# SM with a 26:2 acyl chain

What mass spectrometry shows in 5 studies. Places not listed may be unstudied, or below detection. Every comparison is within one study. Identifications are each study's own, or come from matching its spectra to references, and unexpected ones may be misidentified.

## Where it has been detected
liver (Mus musculus) [4 studies]
epididymal adipose tissue (Mus musculus) [1 study]
cerebral cortex (Mus musculus) [1 study]
skeletal muscle (Mus musculus) [1 study]